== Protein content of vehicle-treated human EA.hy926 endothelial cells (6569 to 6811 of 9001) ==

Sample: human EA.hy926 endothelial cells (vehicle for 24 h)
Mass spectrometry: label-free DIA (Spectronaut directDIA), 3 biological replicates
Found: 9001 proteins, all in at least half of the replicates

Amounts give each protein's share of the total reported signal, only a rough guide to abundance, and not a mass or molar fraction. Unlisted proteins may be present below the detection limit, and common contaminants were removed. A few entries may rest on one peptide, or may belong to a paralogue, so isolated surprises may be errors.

6569. REXO1 – RNA exonuclease 1 homolog; 7.3 ppm
6570. HFE – Hereditary hemochromatosis protein; 7.3 ppm
6571. GID4 – Glucose-induced degradation protein 4 homolog; 7.3 ppm
6572. ZWINT – Outer kinetochore KNL1 complex subunit ZWINT; 7.3 ppm
6573. ERCC5 – DNA excision repair protein ERCC-5; 7.3 ppm
6574. HECTD4 – HECT domain E3 ubiquitin protein ligase 4; 7.3 ppm
6575. TULP3 – Tubby-related protein 3; 7.3 ppm
6576. CEP120 – Centrosomal protein of 120 kDa; 7.3 ppm
6577. BLOC1S6 – Biogenesis of lysosome-related organelles complex 1 subunit 6; 7.3 ppm
6578. CCNA2 – Cyclin-A2; 7.3 ppm
6579. FBXO42 – F-box only protein 42; 7.3 ppm
6580. ARHGEF33 – Rho guanine nucleotide exchange factor 33; 7.3 ppm
6581. AMBRA1 – Activating molecule in BECN1-regulated autophagy protein 1; 7.3 ppm
6582. PNO1 – RNA-binding protein PNO1; 7.3 ppm
6583. PRKCH – Protein kinase C eta type; 7.3 ppm
6584. NTHL1 – Endonuclease III-like protein 1; 7.3 ppm
6585. LRRC71 – Leucine-rich repeat-containing protein 71; 7.3 ppm
6586. KAT8 – Histone acetyltransferase KAT8; 7.3 ppm
6587. JOSD1 – Josephin-1; 7.2 ppm
6588. NPM3 – Nucleoplasmin-3; 7.2 ppm
6589. UVSSA – UV-stimulated scaffold protein A; 7.2 ppm
6590. ALPK1 – Alpha-protein kinase 1; 7.2 ppm
6591. GLB1L2 – Beta-galactosidase-1-like protein 2; 7.2 ppm
6592. PGGHG – Protein-glucosylgalactosylhydroxylysine glucosidase; 7.2 ppm
6593. TTLL5 – Tubulin polyglutamylase TTLL5; 7.2 ppm
6594. TGIF1 – Homeobox protein TGIF1; 7.2 ppm
6595. RGL2 – Ral guanine nucleotide dissociation stimulator-like 2; 7.2 ppm
6596. SVBP – Small vasohibin-binding protein; 7.2 ppm
6597. MICOS13 – MICOS complex subunit MIC13; 7.2 ppm
6598. CTNNBIP1 – Beta-catenin-interacting protein 1; 7.2 ppm
6599. ALS2 – Alsin; 7.2 ppm
6600. FAM76B – Protein FAM76B; 7.2 ppm
6601. ANKHD1-EIF4EBP3 – ANKHD1-EIF4EBP3 readthrough; 7.2 ppm
6602. RAD51AP1 – RAD51-associated protein 1; 7.2 ppm
6603. CSGALNACT2 – Chondroitin sulfate N-acetylgalactosaminyltransferase 2; 7.2 ppm
6604. OSTC – Oligosaccharyltransferase complex subunit OSTC; 7.2 ppm
6605. SKA2 – Spindle and kinetochore-associated protein 2; 7.2 ppm
6606. RASA2 – Ras GTPase-activating protein 2; 7.2 ppm
6607. CDK10 – Cyclin-dependent kinase 10; 7.2 ppm
6608. XRCC3 – DNA repair protein XRCC3; 7.2 ppm
6609. BLOC1S5 – Biogenesis of lysosome-related organelles complex 1 subunit 5; 7.2 ppm
6610. TSEN15 – tRNA splicing endonuclease subunit 15; 7.2 ppm
6611. LHPP – Phospholysine phosphohistidine inorganic pyrophosphate phosphatase; 7.2 ppm
6612. FANCB – Fanconi anemia group B protein; 7.2 ppm
6613. LGMN – Legumain; 7.2 ppm
6614. ATG14 – Beclin 1-associated autophagy-related key regulator; 7.1 ppm
6615. NCOA2 – Nuclear receptor coactivator 2; 7.1 ppm
6616. CUEDC1 – CUE domain-containing protein 1; 7.1 ppm
6617. SLC29A3 – Equilibrative nucleoside transporter 3; 7.1 ppm
6618. BORCS7 – BLOC-1-related complex subunit 7; 7.1 ppm
6619. ASMTL – Probable bifunctional dTTP/UTP pyrophosphatase/methyltransferase protein; 7.1 ppm
6620. RNF220 – E3 ubiquitin-protein ligase RNF220; 7.1 ppm
6621. F13A1 – Coagulation factor XIII A chain; 7.1 ppm
6622. PPP2R2D – Serine/threonine-protein phosphatase 2A 55 kDa regulatory subunit B; 7.1 ppm
6623. ZNF511 – Zinc finger protein 511; 7.1 ppm
6624. CDR2L – Cerebellar degeneration-related protein 2-like; 7.1 ppm
6625. APLF – Aprataxin and PNK-like factor; 7.1 ppm
6626. RNF41 – E3 ubiquitin-protein ligase NRDP1; 7.1 ppm
6627. BNC2 – Zinc finger protein basonuclin-2; 7.1 ppm
6628. BACH1 – Transcription regulator protein BACH1; 7.1 ppm
6629. DHH – Desert hedgehog protein; 7.1 ppm
6630. TMT1A – Thiol S-methyltransferase TMT1A; 7.1 ppm
6631. DHRS4L1/DHRS4 – Putative dehydrogenase/reductase SDR family member 4-like 1; 7.1 ppm
6632. GCKR – Glucokinase regulatory protein; 7.1 ppm
6633. GALNT13 – Polypeptide N-acetylgalactosaminyltransferase 13; 7.1 ppm
6634. BTG1 – Protein BTG1; 7.1 ppm
6635. DGAT1 – Diacylglycerol O-acyltransferase 1; 7.1 ppm
6636. DKFZp686K101 – Phosphoinositide phospholipase C; 7.1 ppm
6637. ARHGAP26 – Rho GTPase-activating protein 26; 7.1 ppm
6638. TYSND1 – Peroxisomal leader peptide-processing protease; 7.1 ppm
6639. TINF2 – TERF1 interacting nuclear factor 2; 7.1 ppm
6640. FUT11 – GDP-fucose protein O-fucosyltransferase 4; 7.1 ppm
6641. MAP4K3 – Mitogen-activated protein kinase kinase kinase kinase 3; 7 ppm
6642. RGP1 – RAB6A-GEF complex partner protein 2; 7 ppm
6643. C6orf47 – Uncharacterized protein C6orf47; 7 ppm
6644. TRIM13 – E3 ubiquitin-protein ligase TRIM13; 7 ppm
6645. STK35 – Serine/threonine-protein kinase 35; 7 ppm
6646. OR5AC2 – Olfactory receptor 5AC2; 7 ppm
6647. CASP8AP2 – CASP8-associated protein 2; 7 ppm
6648. AMDHD2 – N-acetylglucosamine-6-phosphate deacetylase; 7 ppm
6649. WDR47 – WD repeat-containing protein 47; 7 ppm
6650. AMZ2 – Archaemetzincin-2; 7 ppm
6651. CDKN2AIPNL – CDKN2AIP N-terminal-like protein; 7 ppm
6652. ITGB3BP – Centromere protein R; 7 ppm
6653. APOBEC3G – DNA dC->dU-editing enzyme APOBEC-3G; 7 ppm
6654. SLC23A2 – Solute carrier family 23 member 2; 7 ppm
6655. GEN1 – Flap endonuclease GEN homolog 1; 7 ppm
6656. NICOL1 – NELL2-interacting cell ontogeny regulator 1; 7 ppm
6657. MRFAP1 – MORF4 family-associated protein 1; 7 ppm
6658. MALSU1 – Mitochondrial assembly of ribosomal large subunit protein 1; 7 ppm
6659. TET2 – Methylcytosine dioxygenase TET2; 7 ppm
6660. SSH1 – Protein phosphatase Slingshot homolog 1; 7 ppm
6661. SUFU – Suppressor of fused homolog; 7 ppm
6662. TMEM87B – Transmembrane protein 87B; 7 ppm
6663. ATG13 – Autophagy-related protein 13; 7 ppm
6664. MAN1A2 – Mannosyl-oligosaccharide 1,2-alpha-mannosidase IB; 7 ppm
6665. RPP14 – Ribonuclease P protein subunit p14; 6.9 ppm
6666. SLC9A8 – Sodium/hydrogen exchanger 8; 6.9 ppm
6667. MAFF – Transcription factor MafF; 6.9 ppm
6668. DIS3L – DIS3-like exonuclease 1; 6.9 ppm
6669. EFHC1 – EF-hand domain-containing protein 1; 6.9 ppm
6670. DPCD – Protein DPCD; 6.9 ppm
6671. HYCC1 – Hyccin; 6.9 ppm
6672. CUBN – Cubilin; 6.9 ppm
6673. SEMA4C – Semaphorin-4C; 6.9 ppm
6674. ACOT11 – Acyl-coenzyme A thioesterase 11; 6.9 ppm
6675. LLPH – Protein LLP homolog; 6.9 ppm
6676. S100A4 – Protein S100-A4; 6.9 ppm
6677. C16orf87 – UPF0547 protein C16orf87; 6.9 ppm
6678. PAQR3 – Progestin and adipoQ receptor family member 3; 6.9 ppm
6679. ANKRD26 – Ankyrin repeat domain-containing protein 26; 6.9 ppm
6680. RHOF – Rho-related GTP-binding protein RhoF; 6.9 ppm
6681. ORAI1 – Calcium release-activated calcium channel protein 1; 6.9 ppm
6682. SCNM1 – Sodium channel modifier 1; 6.9 ppm
6683. SSH2 – Protein phosphatase Slingshot homolog 2; 6.9 ppm
6684. GTPBP2 – GTP-binding protein 2; 6.9 ppm
6685. KAT2B – Histone acetyltransferase KAT2B; 6.9 ppm
6686. MAN1A1 – Mannosyl-oligosaccharide 1,2-alpha-mannosidase IA; 6.9 ppm
6687. TLK1 – Serine/threonine-protein kinase tousled-like 1; 6.9 ppm
6688. ERCC1 – DNA excision repair protein ERCC-1; 6.9 ppm
6689. MAPKBP1 – Mitogen-activated protein kinase-binding protein 1; 6.9 ppm
6690. CBX6 – Chromobox protein homolog 6; 6.9 ppm
6691. B4E0E6 – cDNA FLJ53398, highly similar to Homo sapiens denticleless homolog (DTL), mRNA; 6.9 ppm
6692. RNASEH1 – Ribonuclease H1; 6.9 ppm
6693. PLVAP – Plasmalemma vesicle-associated protein; 6.9 ppm
6694. PPP2R1B – Serine/threonine-protein phosphatase 2A 65 kDa regulatory subunit A beta isoform; 6.8 ppm
6695. ACACB – Acetyl-CoA carboxylase 2; 6.8 ppm
6696. KIAA0586 – Protein TALPID3; 6.8 ppm
6697. ZSCAN25 – Zinc finger and SCAN domain-containing protein 25; 6.8 ppm
6698. NLGN1 – Neuroligin-1; 6.8 ppm
6699. ZNF292 – Zinc finger protein 292; 6.8 ppm
6700. WDR59 – GATOR2 complex protein WDR59; 6.8 ppm
6701. FAM210B – Protein FAM210B, mitochondrial; 6.8 ppm
6702. CENPL – Centromere protein L; 6.8 ppm
6703. RNFT1 – E3 ubiquitin-protein ligase RNFT1; 6.8 ppm
6704. ARMCX5 – Armadillo repeat-containing X-linked protein 5; 6.8 ppm
6705. MICU1 – Calcium uptake protein 1, mitochondrial; 6.8 ppm
6706. LATS1 – Serine/threonine-protein kinase LATS1; 6.8 ppm
6707. MED28 – Mediator of RNA polymerase II transcription subunit 28; 6.8 ppm
6708. EDNRB – Endothelin receptor type B; 6.8 ppm
6709. ZMIZ2 – Zinc finger MIZ domain-containing protein 2; 6.8 ppm
6710. PIGH – Phosphatidylinositol N-acetylglucosaminyltransferase subunit H; 6.8 ppm
6711. LMBRD1 – Lysosomal cobalamin transport escort protein LMBD1; 6.8 ppm
6712. TBCC – Tubulin-specific chaperone C; 6.8 ppm
6713. SATB2 – DNA-binding protein SATB2; 6.8 ppm
6714. SEMA4B – Semaphorin-4B; 6.8 ppm
6715. DKFZp761O1618 – Uncharacterized protein DKFZp761O1618; 6.8 ppm
6716. STEAP1 – STEAP1 protein; 6.8 ppm
6717. RHPN2 – Rhophilin-2; 6.8 ppm
6718. QRICH1 – Transcriptional regulator QRICH1; 6.7 ppm
6719. ING3 – Inhibitor of growth protein 3; 6.7 ppm
6720. TOB2 – Protein Tob2; 6.7 ppm
6721. ZNF766 – Zinc finger protein 766; 6.7 ppm
6722. MTMR3 – Phosphatidylinositol-3,5-bisphosphate 3-phosphatase MTMR3; 6.7 ppm
6723. PRDM10 – PR domain zinc finger protein 10; 6.7 ppm
6724. ADGRE5 – Adhesion G protein-coupled receptor E5; 6.7 ppm
6725. HIRA – Protein HIRA; 6.7 ppm
6726. NUDT15 – Nucleotide triphosphate diphosphatase NUDT15; 6.7 ppm
6727. MALT1 – Mucosa-associated lymphoid tissue lymphoma translocation protein 1; 6.7 ppm
6728. RDH10 – Retinol dehydrogenase 10; 6.7 ppm
6729. MAN2C1 – Alpha-mannosidase 2C1; 6.7 ppm
6730. MYL10 – Myosin light chain 10; 6.7 ppm
6731. GAS2L1 – GAS2-like protein 1; 6.7 ppm
6732. KIAA0232 – Uncharacterized protein KIAA0232; 6.7 ppm
6733. A0A994J3Q8 – Epididymis secretory sperm binding protein; 6.7 ppm
6734. TEX2 – Testis-expressed protein 2; 6.7 ppm
6735. TRAPPC5 – Trafficking protein particle complex subunit 5; 6.7 ppm
6736. ATF6B – Cyclic AMP-dependent transcription factor ATF-6 beta; 6.7 ppm
6737. BLZF1 – Golgin-45; 6.7 ppm
6738. HDDC3 – Guanosine-3',5'-bis(diphosphate) 3'-pyrophosphohydrolase MESH1; 6.7 ppm
6739. PRR12 – Proline-rich protein 12; 6.7 ppm
6740. IBTK – Inhibitor of Bruton tyrosine kinase; 6.7 ppm
6741. MBIP – MAP3K12-binding inhibitory protein 1; 6.7 ppm
6742. PPP2R5A – Serine/threonine-protein phosphatase 2A 56 kDa regulatory subunit alpha isoform; 6.7 ppm
6743. CKAP2L – Cytoskeleton-associated protein 2-like; 6.7 ppm
6744. AKIRIN2 – Akirin-2; 6.7 ppm
6745. TGS1 – Trimethylguanosine synthase; 6.6 ppm
6746. MKS1 – Tectonic-like complex member MKS1; 6.6 ppm
6747. PUS3 – tRNA pseudouridine(38/39) synthase; 6.6 ppm
6748. USP33 – Ubiquitin carboxyl-terminal hydrolase 33; 6.6 ppm
6749. ANKRD40 – Ankyrin repeat domain-containing protein 40; 6.6 ppm
6750. B7Z7F2 – Alpha-1,3-mannosyl-glycoprotein 2-beta-N-acetylglucosaminyltransferase; 6.6 ppm
6751. PTPRS – Receptor-type tyrosine-protein phosphatase S; 6.6 ppm
6752. SAV1 – Protein salvador homolog 1; 6.6 ppm
6753. HMCES – Abasic site processing protein HMCES; 6.6 ppm
6754. GORAB – RAB6-interacting golgin; 6.6 ppm
6755. MED26 – Mediator of RNA polymerase II transcription subunit 26; 6.6 ppm
6756. EPB41L5 – Band 4.1-like protein 5; 6.6 ppm
6757. NR2C1 – Nuclear receptor subfamily 2 group C member 1; 6.6 ppm
6758. TPGS1 – Tubulin polyglutamylase complex subunit 1; 6.6 ppm
6759. MIEF1 – Mitochondrial ribosome and complex I assembly factor AltMIEF1; 6.6 ppm
6760. GPCPD1 – Glycerophosphocholine phosphodiesterase GPCPD1; 6.6 ppm
6761. RALGAPA2 – Ral GTPase-activating protein subunit alpha-2; 6.6 ppm
6762. SARAF – Store-operated calcium entry-associated regulatory factor; 6.6 ppm
6763. OARD1 – ADP-ribose glycohydrolase OARD1; 6.6 ppm
6764. DAZAP1 – DAZ-associated protein 1; 6.6 ppm
6765. DPH5 – Diphthine methyl ester synthase; 6.6 ppm
6766. SYNGR1 – Synaptogyrin-1; 6.6 ppm
6767. B4DRS1 – cDNA FLJ53172, highly similar to Matrin-3; 6.6 ppm
6768. GPN2 – GPN-loop GTPase 2; 6.6 ppm
6769. LPAR1 – Lysophosphatidic acid receptor 1; 6.6 ppm
6770. BCORL1 – BCL-6 corepressor-like protein 1; 6.6 ppm
6771. ALG6 – Dolichyl pyrophosphate Man9GlcNAc2 alpha-1,3-glucosyltransferase; 6.6 ppm
6772. RNF169 – E3 ubiquitin-protein ligase RNF169; 6.6 ppm
6773. SMAD2 – Mothers against decapentaplegic homolog 2; 6.6 ppm
6774. SMYD4 – Protein-lysine N-methyltransferase SMYD4; 6.5 ppm
6775. TAB2 – TGF-beta-activated kinase 1 and MAP3K7-binding protein 2; 6.5 ppm
6776. KLHL11 – Kelch-like protein 11; 6.5 ppm
6777. ATAD2B – ATPase family AAA domain-containing protein 2B; 6.5 ppm
6778. NSMAF – Protein FAN; 6.5 ppm
6779. CREB3L2/CREB3L1 – Cyclic AMP-responsive element-binding protein 3-like protein 2; 6.5 ppm
6780. POLR1F – DNA-directed RNA polymerase I subunit RPA43; 6.5 ppm
6781. EFCAB14 – EF-hand calcium-binding domain-containing protein 14; 6.5 ppm
6782. HERPUD1 – Homocysteine-responsive endoplasmic reticulum-resident ubiquitin-like domain member 1 protein; 6.5 ppm
6783. TIMM23 – Mitochondrial import inner membrane translocase subunit Tim23; 6.5 ppm
6784. KATNIP – Katanin-interacting protein; 6.5 ppm
6785. MADD – MAP kinase-activating death domain protein; 6.5 ppm
6786. B4DM67 – cDNA FLJ59343, highly similar to Exportin-2; 6.5 ppm
6787. MMAA – Methylmalonic aciduria type A protein, mitochondrial; 6.5 ppm
6788. NUCKS1 – Nuclear ubiquitous casein and cyclin-dependent kinase substrate 1; 6.5 ppm
6789. TMEM39A – Transmembrane protein 39A; 6.5 ppm
6790. HNMT – Histamine N-methyltransferase; 6.5 ppm
6791. ZNF140 – Zinc finger protein 140; 6.5 ppm
6792. PIK3R2 – Phosphatidylinositol 3-kinase regulatory subunit beta; 6.5 ppm
6793. ITFG2 – KICSTOR complex protein ITFG2; 6.5 ppm
6794. NES – Nestin; 6.5 ppm
6795. UBAP1 – Ubiquitin-associated protein 1; 6.5 ppm
6796. CHEK2 – Serine/threonine-protein kinase Chk2; 6.5 ppm
6797. CABLES2 – CDK5 and ABL1 enzyme substrate 2; 6.5 ppm
6798. TCF25 – Ribosome quality control complex subunit TCF25; 6.5 ppm
6799. TCF4 – Transcription factor 4; 6.5 ppm
6800. WWP1 – NEDD4-like E3 ubiquitin-protein ligase WWP1; 6.5 ppm
6801. A4UCS7 – Protein SEC13 homolog; 6.5 ppm
6802. GTF2H3 – General transcription factor IIH subunit 3; 6.5 ppm
6803. IRF2 – Interferon regulatory factor 2; 6.5 ppm
6804. TOPBP1 – DNA topoisomerase 2-binding protein 1; 6.5 ppm
6805. MUS81 – Crossover junction endonuclease MUS81; 6.5 ppm
6806. B3KMN2 – cDNA FLJ11695 fis, clone HEMBA1005019, highly similar to Homo sapiens SCC-112 protein (SCC-112), mRNA; 6.5 ppm
6807. SLCO1A2 – Solute carrier organic anion transporter family member 1A2; 6.4 ppm
6808. MVB12A – Multivesicular body subunit 12A; 6.4 ppm
6809. FAM43A – Protein FAM43A; 6.4 ppm
6810. NFATC2 – Nuclear factor of activated T-cells, cytoplasmic 2; 6.4 ppm
6811. CINP – Cyclin-dependent kinase 2-interacting protein; 6.4 ppm